# hyaluronan and proteoglycan link protein 3 (HAPLN3), Sus scrofa

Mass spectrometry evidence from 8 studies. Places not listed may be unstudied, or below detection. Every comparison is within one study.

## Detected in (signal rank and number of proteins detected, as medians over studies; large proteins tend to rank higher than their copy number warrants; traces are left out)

  articular cartilage — no. 150 of 520 (1 study)
  heart — no. 540 of 2400 (1 study)
  right ventricle — no. 1200 of 5000 (1 study)
  left ventricle — no. 1200 of 5000 (1 study)
  right atrium — no. 1800 of 5200 (1 study)
  cerebral cortex — no. 1800 of 4600 (1 study)
  artery — no. 1300 of 2100 (1 study)
  breast — no. 1500 of 2200 (1 study)
  left atrium — no. 2400 of 5200 (1 study)
  longissimus dorsi muscle — no. 3100 of 5100 (1 study)
  pancreas — no. 3600 of 6900 (1 study)

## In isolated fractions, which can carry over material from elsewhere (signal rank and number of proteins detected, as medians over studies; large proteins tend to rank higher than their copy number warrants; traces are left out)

  milk, extracellular vesicles — no. 19 of 280 (1 study)

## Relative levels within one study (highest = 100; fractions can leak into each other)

  left ventricle 100, right ventricle 90, right atrium 42, left atrium 23

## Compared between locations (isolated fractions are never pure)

  heart tissue biopsies of pigs; left atrium vs left ventricle: 3.7× lower (n=3)